== Mtdh knockout versus wild-type mouse CD8+ T cells ==

CD8+ T cells from mice lacking metadherin (Mtdh, also called LYRIC) were compared with wild-type CD8+ T cells. The study's CD8+ T cells came either from tumors, purified by flow-cytometry sorting, or from spleen, purified by magnetic bead separation. In this study, metadherin is proposed to promote NF-κB signalling in the liver and to impair lipid handling and mitochondrial fitness in CD8+ T cells, which weakens antitumor immunity.

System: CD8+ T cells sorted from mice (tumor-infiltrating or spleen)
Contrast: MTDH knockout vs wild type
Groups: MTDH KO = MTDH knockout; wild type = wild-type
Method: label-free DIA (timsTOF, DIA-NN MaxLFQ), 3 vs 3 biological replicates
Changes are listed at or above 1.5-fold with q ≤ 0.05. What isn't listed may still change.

Of 6463 proteins compared, none was higher and 1 lower in “MTDH KO” than in “wild type”.

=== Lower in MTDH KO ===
gene	name	factor	replicates_agreeing	q
Mtdh	Protein LYRIC	9.8-fold	3/3	0.03

Metadherin itself is strongly reduced in every knockout replicate, confirming the deletion.